**Mus musculus Prickle2 Prickle-like protein 2 [Q80Y24]**

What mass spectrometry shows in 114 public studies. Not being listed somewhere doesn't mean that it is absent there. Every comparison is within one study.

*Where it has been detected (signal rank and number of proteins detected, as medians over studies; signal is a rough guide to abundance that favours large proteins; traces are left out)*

• prefrontal cortex; #1100 of 6200 (3 studies, 1100 to 1200)
• thalamus; #2000 of 8800 (1 study)
• dentate gyrus; #1300 of 3800 (2 studies, 1100 to 1500)
• cerebral cortex; #1900 of 6300 (11 studies, middle half 1400 to 2900)
• hippocampus; #1900 of 4800 (31 studies, middle half 1400 to 2300)
• mini-oocytes; #2300 of 6000 (1 study)
• cortical neurons; #2100 of 4900 (3 studies, 2000 to 2700)
• frontal cortex; #2300 of 5400 (2 studies, 2200 to 2400)
• striatum; #2500 of 6100 (6 studies, 1600 to 3800)
• olfactory bulb; #2300 of 5200 (2 studies, 2000 to 2600)
• brain; #2600 of 6000 (25 studies, middle half 2000 to 3200)
• cortex; #2700 of 4200 (1 study)
• forebrain excitatory neurons; #2900 of 4700 (1 study)
• hippocampal graft (Homo sapiens with Mus musculus); #3700 of 7600 (1 study)
• cortical neurons (Mus musculus with West Nile virus); #3000 of 4800 (1 study)
• cultured hippocampal neurons; #2900 of 4400 (1 study)
• hippocampal neurons; #3800 of 7300 (2 studies, 3600 to 3900)
• embryonic fibroblasts; #3700 of 6900 (3 studies, 1700 to 5400)
• CGR8 cells; #3500 of 6000 (1 study)
• retina; #3900 of 7300 (1 study)
• primary neurons; #4500 of 9200 (1 study)
• hypothalamus; #3900 of 6300 (3 studies, 1900 to 4200)
• liver; #4500 of 8100 (2 studies, 3900 to 5100)
• kidney; #4700 of 8200 (2 studies, 3900 to 5600)
• lung; #4300 of 6600 (3 studies, 4100 to 4300)
• kidney glomerulus; #5000 of 8800 (1 study)

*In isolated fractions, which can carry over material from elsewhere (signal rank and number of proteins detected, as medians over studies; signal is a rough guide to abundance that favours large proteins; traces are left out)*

• hippocampus, synaptic membranes; #260 of 2900 (1 study)
• cerebral cortex, synaptoneurosomes; #810 of 8600 (1 study)
• prefrontal cortex, synaptic membranes; #570 of 3100 (1 study)
• cerebellum, synaptic membranes; #660 of 3000 (1 study)
• cerebral cortex, synaptosomes; #840 of 4800 (1 study)
• hippocampus, FACS-sorted mossy fiber synaptosomes; #630 of 2400 (1 study)
• brain, synaptoneurosomes; #910 of 4300 (1 study)
• hippocampus, synaptosomes; #1400 of 6400 (2 studies, 700 to 2100)
• brain, membranes; #1200 of 4600 (1 study)

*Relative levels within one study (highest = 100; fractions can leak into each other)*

• brain 100, kidney 22, liver 22
• brain 100, liver 26, kidney 21
• dorsal spinal cord 100, sciatic nerve 37, dorsal root ganglion 18
• hippocampus 100, frontal cortex 90, olfactory bulb 65, striatum 62, down to cerebellum 18

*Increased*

• CD19+ B cells sorted from lymph nodes of adult C57BL/6 mice; LPS and IL-4 (24 h) vs naive: 3.1× (n=3)
• mouse embryonic fibroblasts and early iPSC colonies during reprogramming with Yamanaka factors; day 3 vs day 0 of reprogramming, CYLD-deficient: 1.7× (n=3)
• mouse embryonic stem cells (E14TG2a) differentiated towards epiblast-like cells; 24 h of epiblast-like cell induction vs untreated: 14× (n=4)
• oocytes isolated from mouse ovaries; postnatal day 10 vs day 5: 2× (n=6)
• oocytes isolated from mouse ovaries; postnatal day 15 vs day 10: 2× (n=6)

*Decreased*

• lung tissue of mice; bleomycin-induced fibrosis at day 28 vs healthy day 0: 2× (n=4)
• oocytes isolated from mouse ovaries; postnatal day 5 vs day 2: 3.2× (n=6)

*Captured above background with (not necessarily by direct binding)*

• brain tissue of wild-type and R6/2 Huntington's disease model mice, co-immunoprecipitation; anti-RBM5 rabbit antibody pull-down vs no-antibody control, wild type: quantified only in WT RBM5 rabbit Ab (n=4)
• streptavidin pull-downs of biotinylated proteins from mouse cortical neurons; PSD95 turboID vs cytosolic turboID: 2.1× (n=2)
• streptavidin pull-downs of biotinylated proteins from mouse cortical neurons; PSD95 turboID vs no turboID: 7.4× (n=2)
• BioID streptavidin pull-downs from cultured mouse cortical neurons; PSD95 BioID pull-down vs luciferase BioID control: 2.2× (n=3)
• biotinylated proteins captured from hippocampal CA1 pyramidal neurons of mice; PSD95 intrabody-TurboID vs control TurboID, wild-type mice, 1 month: 3.6× (n=4)
• biotinylated proteins captured from hippocampal CA1 pyramidal neurons of mice; PSD95 intrabody-TurboID vs control TurboID, AppNL-G-F mice, 1 month: 2.6× (n=4)
• biotinylated proteins captured from hippocampal CA1 pyramidal neurons of mice; PSD95 intrabody-TurboID vs control TurboID, wild-type mice, 6 months: 3.3× (n=4)
• biotinylated proteins captured from hippocampal CA1 pyramidal neurons of mice; PSD95 intrabody-TurboID vs control TurboID, AppNL-G-F mice, 6 months: 3.6× (n=4); this study has 4 more such comparisons
• streptavidin pull-downs from somatosensory cortex of Tlx3-Cre mice (layer 5 IT neurons); PSD-targeted TurboID vs no TurboID: quantified only in Tlx3 PSD (n=2)
• streptavidin pull-downs from somatosensory cortex of Tlx3-Cre mice (layer 5 IT neurons); PSD-targeted TurboID vs cytoplasmic TurboID: 2.4× (n=3)
• streptavidin pull-downs from somatosensory cortex of Sim1-Cre mice (layer 5 PT neurons); PSD-targeted TurboID vs no TurboID: quantified only in Sim1 PSD (n=2)
• streptavidin pull-downs from somatosensory cortex of Sim1-Cre mice (layer 5 PT neurons); PSD-targeted TurboID vs cytoplasmic TurboID: 2.1× (n=3)
• streptavidin pull-downs of APEX2-biotinylated proteins from the substantia nigra pars compacta of adult mice with Anxa1-Cre-targeted dopamine neurons; Anxa1-Cre APEX2 pull-down vs Cre-negative control, Lrrk2 G2019S vehicle: quantified only in G2019S vehicle (n=3)

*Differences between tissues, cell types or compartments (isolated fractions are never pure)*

• Mus musculus synaptic membranes; cerebellum vs hippocampus, males: 2.5× lower (n=4)
• Mus musculus; cerebellum vs frontal cortex: 4.9× lower (n=8)
• Mus musculus; dorsal spinal cord vs dorsal root ganglia: 5× higher (n=6)
• Mus musculus; kidney vs brain: 4.5× lower (n=2)
• Mus musculus; kidney vs brain: 4.8× lower (n=2)
• Mus musculus; liver vs brain: 4.6× lower (n=2)
• Mus musculus; liver vs brain: 3.9× lower (n=2)

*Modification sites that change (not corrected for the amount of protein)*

• S447 phosphorylation (Q80Y24): hippocampus of adult male C57BL/6N mice; pilocarpine-induced status epilepticus vs mock treatment, both 4 h after, diazepam given to both: 1.4× higher (n=4)
• S487 phosphorylation (Q80Y24): hippocampus of adult male C57BL/6N mice; pilocarpine-induced status epilepticus vs mock treatment, both 4 h after, diazepam given to both: 1.3× lower (n=4)
• S526 phosphorylation (Q80Y24): cultured hippocampal neurons from mouse embryos (DIV21); high KCl (56 mM, 5 min) vs low KCl (5.6 mM, 5 min): 1.9× lower (n=4)
• S557 phosphorylation (Q80Y24): hippocampus of adult male C57BL/6N mice; pilocarpine-induced status epilepticus vs mock treatment, both 24 h after, diazepam given to both: 1.3× lower (n=4)
• S572 phosphorylation (Q80Y24): mouse 3T3-L1 adipocytes differentiated in culture; dexamethasone vs untreated, both unstimulated: 5.3× lower (n=4)
• S572 phosphorylation (Q80Y24): cortex of 4-6 week-old mice; TrkC D240A;D242A knock-in vs wild type: 1.5× higher (n=4)
• S572 phosphorylation (Q80Y24): cultured hippocampal neurons from mouse embryos (DIV21); high KCl (56 mM, 5 min) vs low KCl (5.6 mM, 5 min): 1.9× lower (n=4)
• S572 phosphorylation (Q80Y24): hippocampus of 4-week-old mice; TrkC D240A;D242A knock-in vs wild type: 1.5× higher (n=4)
• S667 phosphorylation (Q80Y24): cultured hippocampal neurons from mouse embryos (DIV21); high KCl (56 mM, 5 min) vs low KCl (5.6 mM, 5 min): 1.8× lower (n=4)
• S676 phosphorylation (Q80Y24): cortex of 4-6 week-old mice; TrkC D240A;D242A knock-in vs wild type: 1.6× higher (n=4)
• S696 phosphorylation (Q80Y24): mouse 3T3-L1 adipocytes differentiated in culture; dexamethasone vs untreated, both insulin-stimulated: 4.2× lower (n=4)
• S696 phosphorylation (Q80Y24): mouse 3T3-L1 adipocytes differentiated in culture; dexamethasone vs untreated, both unstimulated: 3.7× lower (n=4)
• S741 phosphorylation (Q80Y24): cultured hippocampal neurons from mouse embryos (DIV21); high KCl (56 mM, 5 min) vs low KCl (5.6 mM, 5 min): 1.6× lower (n=4)
• S754 phosphorylation (Q80Y24): cultured hippocampal neurons from mouse embryos (DIV21); high KCl (56 mM, 5 min) vs low KCl (5.6 mM, 5 min): 1.5× lower (n=4)
• T126 phosphorylation (Q80Y24): hippocampus of adult male C57BL/6N mice; pilocarpine-induced status epilepticus vs mock treatment, both 4 h after, diazepam given to both: 1.7× higher (n=4)
• T535 phosphorylation (Q80Y24): hippocampus of adult male C57BL/6N mice; pilocarpine-induced status epilepticus vs mock treatment, both 24 h after, diazepam given to both: 1.3× lower (n=4)
• T674 phosphorylation (Q80Y24): cultured hippocampal neurons from mouse embryos (DIV21); high KCl (56 mM, 5 min) vs low KCl (5.6 mM, 5 min): 1.3× lower (n=4)
• T752 phosphorylation (Q80Y24): cultured hippocampal neurons from mouse embryos (DIV21); high KCl (56 mM, 5 min) vs low KCl (5.6 mM, 5 min): 1.4× lower (n=4)